== Ptrf – polymerase I and transcript release factor in Rattus norvegicus [G3V8L9] ==

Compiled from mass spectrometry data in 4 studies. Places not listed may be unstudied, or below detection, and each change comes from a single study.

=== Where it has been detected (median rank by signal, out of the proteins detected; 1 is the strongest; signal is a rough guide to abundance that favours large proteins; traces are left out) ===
- right atrium | no. 130 of 5700 (1 study)
- left atrium | no. 140 of 5600 (1 study)
- left ventricle | no. 160 of 5400 (1 study)
- right ventricle | no. 180 of 5300 (1 study)
- Sertoli cells | no. 1000 of 4400 (1 study)
- R28 cells | no. 1600 of 4200 (1 study)

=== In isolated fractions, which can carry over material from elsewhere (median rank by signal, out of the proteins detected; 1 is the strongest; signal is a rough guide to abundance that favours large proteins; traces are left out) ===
- L6 myoblasts, membranes | no. 850 of 6200 (1 study)

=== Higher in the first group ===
- membrane-enriched fraction of rat L6 myoblast cell line differentiated into myotubes | 3 days of differentiation vs undifferentiated myoblasts | 1.4× (n=3)
- membrane-enriched fraction of rat L6 myoblast cell line differentiated into myotubes | 7-day myotubes vs undifferentiated myoblasts | 1.9× (n=3)